Arabidopsis thaliana UDP-glycosyltransferase 73B1 (UGT73B1) [Q8VZE9]

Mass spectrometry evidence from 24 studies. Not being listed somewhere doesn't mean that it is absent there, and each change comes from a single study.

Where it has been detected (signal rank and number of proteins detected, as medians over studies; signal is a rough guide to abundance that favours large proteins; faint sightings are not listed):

• root [no. 1500 of 5700 (6 studies, 900 to 2300)]
• seedling (Arabidopsis thaliana with Actinacidiphila bryophytorum) [no. 990 of 2400 (1 study)]
• seedling (Arabidopsis thaliana with Actinacidiphila cocklensis) [no. 1000 of 2400 (1 study)]
• seedling [no. 2000 of 4700 (13 studies, middle half 1400 to 2400)]
• shoot [no. 2200 of 5200 (4 studies, 1300 to 2600)]
• whole plant [no. 2300 of 4800 (4 studies, 1600 to 6900)]

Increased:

• carbon starvation vs control with carbon, in atg5 knockout, in Arabidopsis thaliana plants: 1.6x (n=4)
• carbon starvation vs control with carbon, in atg7 knockout, in Arabidopsis thaliana plants: 1.8x (n=4)
• carbon starvation vs control with carbon, in atg8 nine-gene mutant, in Arabidopsis thaliana plants: 1.8x (n=4)

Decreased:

• gnat7 knockout vs wild type, in rosette leaves of 7-week-old Arabidopsis thaliana Col-0 plants grown in short days: 1.8x (n=4)
• var1-1 mutant vs wild type, at 22 °C, in whole Arabidopsis thaliana plants: 1.7x (n=3)
• nitrogen starvation vs control with nitrogen, in Arabidopsis thaliana Col-0 plants: 2.3x (n=4)
• nitrogen starvation vs control with nitrogen, in atg5 knockout, in Arabidopsis thaliana plants: 2x (n=4)
• nitrogen starvation vs control with nitrogen, in atg7 knockout, in Arabidopsis thaliana plants: 2.5x (n=4)
• nitrogen starvation vs control with nitrogen, in atg8 nine-gene mutant, in Arabidopsis thaliana plants: 2.1x (n=4)

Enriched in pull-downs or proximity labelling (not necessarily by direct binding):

• RGA-TurboID pull-down vs GFP-TurboID control, in streptavidin pull-downs from Arabidopsis thaliana seedlings expressing RGA-TurboID vs streptavidin pull-downs from Arabidopsis thaliana seedlings expressing GFP-TurboID: 2.2x (n=3)